## PF3D7_0302100 – non-specific serine/threonine protein kinase, Plasmodium falciparum

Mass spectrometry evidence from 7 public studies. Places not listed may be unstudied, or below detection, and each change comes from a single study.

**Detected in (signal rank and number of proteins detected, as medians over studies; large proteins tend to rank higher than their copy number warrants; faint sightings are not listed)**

* asexual blood stage (Plasmodium falciparum with Homo sapiens): #1300 of 5900 (1 study)
* cultured cells: #1200 of 3800 (2 studies, 980 to 1400)
* gametocytes: #1500 of 4300 (1 study)
* cultured cells (Plasmodium falciparum with Homo sapiens): #1500 of 2600 (1 study)
* stage V gametocytes: #1400 of 2300 (1 study)

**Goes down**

* DPL deletion vs wild type, day 12 — Plasmodium falciparum IGP2 gametocytes in cultured human red blood cells — 1.8× (n=4)

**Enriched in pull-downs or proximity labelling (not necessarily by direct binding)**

* PhIL1-BirA-GFP with biotin vs wild-type 3D7 with biotin — streptavidin pull-downs from Plasmodium falciparum PfPhIL1-BirA-GFP blood-stage parasites vs streptavidin pull-downs from Plasmodium falciparum 3D7 blood-stage parasites — 3× (n=2)
* PfSAMS-GFP-BirA pull-down vs wild-type NF54 control pull-down — streptavidin pull-downs from schizont-stage Plasmodium falciparum NF54 parasites cultured in human erythrocytes — quantified only in PfSAMS BioID (n=3)